Title: Proteins photo-crosslinked by the pyrrolopyrimidine helix mimetic probe PP-2 versus a null probe in human SJSA-1 osteosarcoma cells (1 to 204 of 817)

Pyrrolopyrimidine α-helix mimetics were designed to block the binding of p53 to MDM2 and its homologue MDMX. Here a version carrying a UV-activated diazirine and an alkyne handle, PP-2, was applied at 5 µM for 4 h to SJSA-1 osteosarcoma cells, which overexpress MDM2. Crosslinked proteins were then biotinylated by click chemistry and enriched on Neutravidin. The control is a null probe made of the bare alkyne-diazirine tag on a phenyl ring, used at 20 µM, which does not bind MDM2.

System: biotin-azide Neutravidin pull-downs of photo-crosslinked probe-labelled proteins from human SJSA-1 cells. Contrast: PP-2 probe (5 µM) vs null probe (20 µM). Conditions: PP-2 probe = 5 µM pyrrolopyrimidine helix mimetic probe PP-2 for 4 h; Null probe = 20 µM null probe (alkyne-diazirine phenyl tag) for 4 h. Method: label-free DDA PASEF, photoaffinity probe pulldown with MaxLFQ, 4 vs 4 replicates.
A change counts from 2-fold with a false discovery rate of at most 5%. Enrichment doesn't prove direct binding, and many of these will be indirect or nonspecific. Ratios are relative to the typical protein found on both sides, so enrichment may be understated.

Of 1940 proteins tested, 817 were enriched.

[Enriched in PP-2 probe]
* Nucleobindin-2 (NUCB2) [P80303]  36×, 4/4 agree
* Membrane-associated progesterone receptor component 2 (PGRMC2) [O15173]  19×, 4/4 agree
* Reticulon-4 (RTN4) [Q9NQC3]  17×, 4/4 agree
* Non-selective voltage-gated ion channel VDAC1 (VDAC1) [P21796]  15×, 4/4 agree
* Cytoskeleton-associated protein 4 (CKAP4) [Q07065]  14×, 4/4 agree
* Non-selective voltage-gated ion channel VDAC2 (VDAC2) [P45880]  14×, 4/4 agree
* Prenylcysteine oxidase 1-like (PCYOX1L) [Q8NBM8]  13×, 4/4 agree
* Mitochondrial import receptor subunit TOM22 homolog (TOMM22) [Q9NS69]  12×, 4/4 agree
* Mannose-P-dolichol utilization defect 1 protein (MPDU1) [O75352]  11×, 4/4 agree
* Cytochrome c oxidase subunit 7A2, mitochondrial (COX7A2) [P14406]  11×, 4/4 agree
* Translocon-associated protein subunit alpha (SSR1) [P43307]  11×, 4/4 agree
* Cytochrome b5 type B (CYB5B) [O43169]  9.8×, 4/4 agree
* B-cell receptor-associated protein 31 (BCAP31) [P51572]  9.5×, 4/4 agree
* Very-long-chain 3-oxoacyl-CoA reductase (HSD17B12) [Q53GQ0]  8.6×, 4/4 agree
* Lamina-associated polypeptide 2, isoform alpha (TMPO) [P42166]  8.6×, 4/4 agree
* Prohibitin-2 (PHB2) [Q99623]  8.1×, 4/4 agree
* Lipid droplet-associated hydrolase (LDAH) [Q9H6V9]  8×, 4/4 agree
* Prenylcysteine oxidase 1 (PCYOX1) [Q9UHG3]  7.4×, 4/4 agree
* Very-long-chain (3R)-3-hydroxyacyl-CoA dehydratase 3 (HACD3) [Q9P035]  7.4×, 4/4 agree
* NADH dehydrogenase [ubiquinone] 1 beta subcomplex subunit 3 (NDUFB3) [O43676]  7.3×, 4/4 agree
* Peptidyl-tRNA hydrolase 2, mitochondrial (PTRH2) [Q9Y3E5]  7.2×, 4/4 agree
* Catechol O-methyltransferase (COMT) [P21964]  7.1×, 4/4 agree
* Translocating chain-associated membrane protein 1 (TRAM1) [Q15629]  7.1×, 4/4 agree
* Beta-1,4 N-acetylgalactosaminyltransferase 1 (B4GALNT1) [Q00973]  7×, 4/4 agree
* Translocation protein SEC62 (SEC62) [Q99442]  7×, 4/4 agree
* Calnexin (CANX) [P27824]  7×, 4/4 agree
* Mitochondrial import inner membrane translocase subunit Tim23 (TIMM23) [O14925]  6.7×, 4/4 agree
* CAAX prenyl protease 1 homolog (ZMPSTE24) [O75844]  6.6×, 4/4 agree
* Transmembrane protein 43 (TMEM43) [Q9BTV4]  6.6×, 4/4 agree
* Atlastin-3 (ATL3) [F5H6I7]  6.6×, 4/4 agree
* Mitochondrial adenyl nucleotide antiporter SLC25A24 (SLC25A24) [Q6NUK1]  6.5×, 4/4 agree
* Cytochrome c oxidase subunit 2 (MT-CO2) [P00403]  6.4×, 4/4 agree
* Leucine-rich repeat-containing protein 59 (LRRC59) [Q96AG4]  6.2×, 4/4 agree
* Carnitine O-palmitoyltransferase 1, liver isoform (CPT1A) [P50416]  6.2×, 4/4 agree
* Thioredoxin-related transmembrane protein 1 (TMX1) [Q9H3N1]  6.2×, 4/4 agree
* Dolichyl-diphosphooligosaccharide--protein glycosyltransferase subunit 1 (RPN1) [P04843]  6.2×, 4/4 agree
* Non-selective voltage-gated ion channel VDAC3 (VDAC3) [Q9Y277]  6.1×, 4/4 agree
* Transmembrane 9 superfamily member 3 (TM9SF3) [Q9HD45]  5.7×, 4/4 agree
* Transmembrane 9 superfamily member 2 (TM9SF2) [Q99805]  5.7×, 4/4 agree
* Sarcoplasmic/endoplasmic reticulum calcium ATPase 2 (ATP2A2) [P16615]  5.7×, 4/4 agree
* ATP synthase peripheral stalk subunit b, mitochondrial (ATP5PB) [P24539]  5.6×, 4/4 agree
* Delta(14)-sterol reductase LBR (LBR) [Q14739]  5.5×, 4/4 agree
* Dolichyl-diphosphooligosaccharide--protein glycosyltransferase subunit MAGT1 (MAGT1) [Q9H0U3]  5.2×, 4/4 agree
* Glycerol-3-phosphate dehydrogenase, mitochondrial (GPD2) [P43304]  5×, 4/4 agree
* SUN domain-containing protein 1 (SUN1) [O94901]  4.8×, 4/4 agree
* Integrin beta-1 (ITGB1) [P05556]  4.8×, 4/4 agree
* Choline transporter-like protein 1 (SLC44A1) [Q8WWI5]  4.8×, 4/4 agree
* Transmembrane emp24 domain-containing protein 9 (TMED9) [Q9BVK6]  4.8×, 4/4 agree
* Transmembrane protein 33 (TMEM33) [P57088]  4.7×, 4/4 agree
* Sterol O-acyltransferase 1 (SOAT1) [P35610]  4.6×, 4/4 agree
* Dolichyl-diphosphooligosaccharide--protein glycosyltransferase subunit STT3B (STT3B) [Q8TCJ2]  4.6×, 4/4 agree
* Golgi resident protein GCP60 (ACBD3) [Q9H3P7]  4.6×, 4/4 agree
* Membrane-bound acylglycerophosphatidylinositol O-acyltransferase MBOAT7 (MBOAT7) [Q96N66]  4.5×, 4/4 agree
* NADH-cytochrome b5 reductase 3 (CYB5R3) [P00387]  4.5×, 4/4 agree
* Translin (TSN) [Q15631]  4.4×, 4/4 agree
* ER lumen protein-retaining receptor 1 (KDELR1) [P24390]  4.3×, 4/4 agree
* Aspartyl/asparaginyl beta-hydroxylase (ASPH) [Q12797]  4.3×, 4/4 agree
* Mesoderm-specific transcript homolog protein (MEST) [Q5EB52]  4.3×, 4/4 agree
* Heme oxygenase 2 (HMOX2) [P30519]  4.2×, 4/4 agree
* Phosphatidylinositol-3-phosphatase SAC1 (SACM1L) [Q9NTJ5]  4.2×, 4/4 agree
* Cytochrome c (CYCS) [P99999]  4.2×, 4/4 agree
* Glucocorticoid receptor (NR3C1) [P04150]  4.2×, 4/4 agree
* High affinity cationic amino acid transporter 1 (SLC7A1) [P30825]  4.1×, 4/4 agree
* Protein disulfide-isomerase (P4HB) [P07237]  4.1×, 4/4 agree
* Putative divalent cation/proton antiporter TMEM165 (TMEM165) [Q9HC07]  4×, 4/4 agree
* Erlin-1 (ERLIN1) [O75477]  3.9×, 4/4 agree
* Ninein (NIN) [Q8N4C6]  3.8×, 3/3 agree
* ADP/ATP translocase 2 (SLC25A5) [P05141]  3.6×, 4/4 agree
* Receptor expression-enhancing protein 5 (REEP5) [Q00765]  3.6×, 4/4 agree
* PRA1 family protein 2 (PRAF2) [O60831]  3.5×, 4/4 agree
* Very-long-chain enoyl-CoA reductase (TECR) [Q9NZ01]  3.5×, 4/4 agree
* Protein transport protein Sec61 subunit beta (SEC61B) [P60468]  3.5×, 4/4 agree
* Vesicle-trafficking protein SEC22b (SEC22B) [O75396]  3.4×, 4/4 agree
* Very long chain fatty acid elongase 5 (ELOVL5) [Q9NYP7]  3.4×, 4/4 agree
* Protein FAM114A2 (FAM114A2) [Q9NRY5]  3.4×, 4/4 agree
* NAD(P) transhydrogenase, mitochondrial (NNT) [Q13423]  3.4×, 4/4 agree
* Ras-related protein Rab-1B (RAB1B) [Q9H0U4]  3.3×, 4/4 agree
* Retinol dehydrogenase 11 (RDH11) [Q8TC12]  3.3×, 4/4 agree
* Ras-related protein Rab-10 (RAB10) [P61026]  3.3×, 4/4 agree
* Small COPII coat GTPase SAR1A (SAR1A) [Q9NR31]  3.3×, 4/4 agree
* Ras-related protein Rab-34 (RAB34) [Q9BZG1]  3.2×, 4/4 agree
* Signal recognition particle receptor subunit beta (SRPRB) [Q9Y5M8]  3.1×, 4/4 agree
* Ras-related protein Rab-2A (RAB2A) [P61019]  3.1×, 4/4 agree
* Mitochondrial 2-oxoglutarate/malate carrier protein (SLC25A11) [Q02978]  3.1×, 4/4 agree
* Ras-related protein Rab-1A (RAB1A) [P62820]  3.1×, 4/4 agree
* Inhibitor of nuclear factor kappa-B kinase-interacting protein (IKBIP) [Q70UQ0]  3×, 4/4 agree
* Synaptophysin-like protein 1 (SYPL1) [Q16563]  3×, 4/4 agree
* Mitochondrial dicarboxylate carrier (SLC25A10) [Q9UBX3]  3×, 4/4 agree
* Succinate dehydrogenase [ubiquinone] iron-sulfur subunit, mitochondrial (SDHB) [P21912]  3×, 4/4 agree
* ADP-dependent glucokinase (ADPGK) [Q9BRR6]  3×, 4/4 agree
* Cytochrome b5 (CYB5A) [P00167]  2.9×, 4/4 agree
* Solute carrier family 2, facilitated glucose transporter member 1 (SLC2A1) [P11166]  2.9×, 4/4 agree
* Dynactin subunit 2 (DCTN2) [Q13561]  2.9×, 4/4 agree
* Protein transport protein Sec61 subunit alpha isoform 1 (SEC61A1) [P61619]  2.8×, 4/4 agree
* Surfeit locus protein 4 (SURF4) [O15260]  2.8×, 4/4 agree
* Electrogenic aspartate/glutamate antiporter SLC25A13, mitochondrial (SLC25A13) [Q9UJS0]  2.8×, 4/4 agree
* FAS-associated factor 2 (FAF2) [Q96CS3]  2.8×, 4/4 agree
* Transmembrane emp24 domain-containing protein 10 (TMED10) [P49755]  2.8×, 4/4 agree
* Solute carrier family 25 member 3 (SLC25A3) [Q00325]  2.8×, 4/4 agree
* PRA1 family protein 3 (ARL6IP5) [O75915]  2.8×, 4/4 agree
* Ras-related protein Rab-7a (RAB7A) [P51149]  2.8×, 4/4 agree
* Oxysterol-binding protein-related protein 9 (OSBPL9) [Q96SU4]  2.7×, 4/4 agree

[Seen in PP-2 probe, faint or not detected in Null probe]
* Signal peptidase complex catalytic subunit SEC11A (SEC11A) [P67812]  4/4 replicates
* Signal peptide peptidase (HM13) [Q8TCT9]  4/4 replicates
* Putative lipid scramblase CLPTM1 (CLPTM1) [O96005]  4/4 replicates
* Membrane-associated progesterone receptor component 1 (PGRMC1) [O00264]  4/4 replicates
* Tripeptidyl-peptidase 1 (TPP1) [O14773]  4/4 replicates
* Protein YIF1A (YIF1A) [O95070]  4/4 replicates
* Mitochondrial import inner membrane translocase subunit Tim17-A (TIMM17A) [Q99595]  4/4 replicates
* Mitochondrial carrier homolog 2 (MTCH2) [Q9Y6C9]  4/4 replicates
* Carbohydrate sulfotransferase 14 (CHST14) [Q8NCH0]  4/4 replicates
* Vacuole membrane protein 1 (VMP1) [Q96GC9]  4/4 replicates
* Probable glutathione peroxidase 8 (GPX8) [Q8TED1]  4/4 replicates
* PAT complex subunit CCDC47 (CCDC47) [Q96A33]  4/4 replicates
* Sphingosine-1-phosphate lyase 1 (SGPL1) [O95470]  4/4 replicates
* Protein LYRIC (MTDH) [Q86UE4]  4/4 replicates
* Nurim (NRM) [Q8IXM6]  4/4 replicates
* Protein sel-1 homolog 1 (SEL1L) [Q9UBV2]  4/4 replicates
* Stimulator of interferon genes protein (STING1) [Q86WV6]  4/4 replicates
* 3-ketodihydrosphingosine reductase (KDSR) [Q06136]  4/4 replicates
* Paraoxonase (PON2) [A0A0J9YXF2]  4/4 replicates
* Arginine/serine-rich coiled-coil protein 2 (RSRC2) [Q7L4I2]  4/4 replicates
* Protein-S-isoprenylcysteine O-methyltransferase (ICMT) [O60725]  4/4 replicates
* Interferon-induced transmembrane protein 3 (IFITM3) [E9PS44]  4/4 replicates
* Vacuolar ATPase assembly integral membrane protein VMA21 (VMA21) [Q3ZAQ7]  4/4 replicates
* Dynamin-like GTPase OPA1, mitochondrial (OPA1) [O60313]  4/4 replicates
* Saccharopine dehydrogenase-like oxidoreductase (SCCPDH) [Q8NBX0]  4/4 replicates
* Sorting and assembly machinery component 50 homolog (SAMM50) [Q9Y512]  4/4 replicates
* Phosphatidylserine lipase ABHD16A (ABHD16A) [O95870]  4/4 replicates
* Adenosine 3'-phospho 5'-phosphosulfate transporter 1 (SLC35B2) [Q8TB61]  4/4 replicates
* CDGSH iron-sulfur domain-containing protein 1 (CISD1) [Q9NZ45]  4/4 replicates
* Antigen peptide transporter 1 (TAP1) [Q03518]  4/4 replicates
* Apolipoprotein L2 (APOL2) [Q9BQE5]  4/4 replicates
* Transmembrane protein 245 (TMEM245) [Q9H330]  4/4 replicates
* Cytochrome c1, heme protein, mitochondrial (CYC1) [P08574]  4/4 replicates
* Sigma intracellular receptor 2 (TMEM97) [Q5BJF2]  4/4 replicates
* Protein disulfide-isomerase TMX3 (TMX3) [Q96JJ7]  4/4 replicates
* Transducin beta-like protein 2 (TBL2) [Q9Y4P3]  4/4 replicates
* Nucleoporin NDC1 (NDC1) [Q9BTX1]  4/4 replicates
* Zinc transporter 7 (SLC30A7) [Q8NEW0]  4/4 replicates
* Aldehyde dehydrogenase family 3 member A2 (ALDH3A2) [P51648]  4/4 replicates
* Testis-expressed protein 264 (TEX264) [Q9Y6I9]  4/4 replicates
* NADH dehydrogenase [ubiquinone] 1 alpha subcomplex subunit 13 (NDUFA13) [Q9P0J0]  4/4 replicates
* Dolichyl-diphosphooligosaccharide--protein glycosyltransferase subunit TUSC3 (TUSC3) [Q13454]  4/4 replicates
* Serine palmitoyltransferase 1 (SPTLC1) [O15269]  4/4 replicates
* Vitamin-K-epoxide reductase (warfarin-sensitive) (VKORC1L1) [A0A3B3ISV4]  4/4 replicates
* MICOS complex subunit MIC27 (APOOL) [Q6UXV4]  4/4 replicates
* Transmembrane protein 126A (TMEM126A) [Q9H061]  4/4 replicates
* GPI-anchor transamidase component GPAA1 (GPAA1) [O43292]  4/4 replicates
* Mitochondrial import receptor subunit TOM40 homolog (TOMM40) [O96008]  4/4 replicates
* Mitochondrial inner membrane protein OXA1L (OXA1L) [Q15070]  4/4 replicates
* Choline/ethanolaminephosphotransferase 1 (CEPT1) [Q9Y6K0]  4/4 replicates
* Signal peptidase complex subunit 2 (SPCS2) [Q15005]  4/4 replicates
* Nucleobindin-1 (NUCB1) [Q02818]  4/4 replicates
* Lipid scramblase CLPTM1L (CLPTM1L) [Q96KA5]  4/4 replicates
* Acyl-CoA 6-desaturase (FADS2) [O95864]  4/4 replicates
* Stromal interaction molecule 1 (STIM1) [H0YDB2]  4/4 replicates
* Carnitine O-palmitoyltransferase 2, mitochondrial (CPT2) [P23786]  4/4 replicates
* RNA-binding protein 25 (RBM25) [P49756]  4/4 replicates
* Endoplasmic reticulum-Golgi intermediate compartment protein 1 (ERGIC1) [Q969X5]  4/4 replicates
* Ceramide synthase 2 (CERS2) [Q96G23]  4/4 replicates
* Ankyrin repeat domain-containing protein 13A (ANKRD13A) [Q8IZ07]  4/4 replicates
* Torsin-1A (TOR1A) [O14656]  4/4 replicates
* Epoxide hydrolase 1 (EPHX1) [P07099]  4/4 replicates
* Monoglyceride lipase (MGLL) [Q99685]  4/4 replicates
* Acid ceramidase (ASAH1) [Q13510]  4/4 replicates
* Thioredoxin-related transmembrane protein 4 (TMX4) [Q9H1E5]  4/4 replicates
* BRI3-binding protein (BRI3BP) [Q8WY22]  4/4 replicates
* Emerin (EMD) [P50402]  4/4 replicates
* OCIA domain-containing protein 1 (OCIAD1) [Q9NX40]  4/4 replicates
* Alpha-mannosidase 2 (MAN2A1) [Q16706]  4/4 replicates
* Lysosome-associated membrane glycoprotein 1 (LAMP1) [P11279]  4/4 replicates
* Transmembrane protein 160 (TMEM160) [Q9NX00]  4/4 replicates
* Mitochondrial antiviral-signaling protein (MAVS) [Q7Z434]  4/4 replicates
* NADH-ubiquinone oxidoreductase chain 1 (MT-ND1) [P03886]  4/4 replicates
* Dolichyl-phosphate beta-glucosyltransferase (ALG5) [Q9Y673]  4/4 replicates
* Apoptosis-inducing factor 1, mitochondrial (AIFM1) [O95831]  4/4 replicates
* Oligosaccharyltransferase complex subunit OSTC (OSTC) [Q9NRP0]  4/4 replicates
* Protein spinster homolog 1 (SPNS1) [Q9H2V7]  4/4 replicates
* Reticulon-1 (RTN1) [Q16799]  4/4 replicates
* Extended synaptotagmin-2 (ESYT2) [A0A499FIX8]  4/4 replicates
* Intermembrane lipid transfer protein VPS13D (VPS13D) [Q5THJ4]  4/4 replicates
* Protein FAM3C (FAM3C) [Q92520]  4/4 replicates
* Microsomal glutathione S-transferase 2 (MGST2) [Q99735]  4/4 replicates
* Serine palmitoyltransferase 2 (SPTLC2) [O15270]  4/4 replicates
* Transmembrane emp24 domain-containing protein 1 (TMED1) [Q13445]  4/4 replicates
* Sterol-4-alpha-carboxylate 3-dehydrogenase, decarboxylating (NSDHL) [Q15738]  4/4 replicates
* Transmembrane protein 87A (TMEM87A) [Q8NBN3]  4/4 replicates
* Vesicle transport protein GOT1B (GOLT1B) [Q9Y3E0]  4/4 replicates
* 40S ribosomal protein S15a (H3BN98)  4/4 replicates
* Collagen alpha-1(XIII) chain (COL13A1) [Q5TAT6]  4/4 replicates
* Sulfide:quinone oxidoreductase, mitochondrial (SQOR) [Q9Y6N5]  4/4 replicates
* Peptidyl-prolyl cis-trans isomerase FKBP8 (FKBP8) [Q14318]  4/4 replicates
* Replication factor C subunit 4 (RFC4) [P35249]  4/4 replicates
* Endonuclease domain-containing 1 protein (ENDOD1) [O94919]  4/4 replicates
* Protein FAM162A (FAM162A) [Q96A26]  4/4 replicates
* Protein disulfide isomerase CRELD1 (CRELD1) [Q96HD1]  4/4 replicates
* Glutathione S-transferase 3, mitochondrial (MGST3) [O14880]  4/4 replicates
* Mitochondrial import receptor subunit TOM20 homolog (TOMM20) [Q15388]  4/4 replicates
* ER membrane protein complex subunit 1 (EMC1) [Q8N766]  4/4 replicates
* Dephospho-CoA kinase domain-containing protein (DCAKD) [Q8WVC6]  4/4 replicates
* Prostaglandin reductase 1 (PTGR1) [Q14914]  4/4 replicates
* Protein jagunal homolog 1 (JAGN1) [Q8N5M9]  4/4 replicates
* GPI-anchor transamidase component PIGU (PIGU) [Q9H490]  4/4 replicates

Endoplasmic reticulum and mitochondrial membrane proteins dominate, among them VDAC1, VDAC2, TOMM22, TIMM23, reticulon-4, CKAP4, SSR1 and calnexin, and a few peroxisomal enzymes such as HSD17B4 and AGPS also appear. The enrichment is broad and overlaps strongly with that of other helix mimetic probes, consistent with a promiscuous, membrane-seeking probe. Enrichment over the null probe does not establish binding by the unmodified inhibitor; MDM2 was detected with PP-2 but not with the null probe.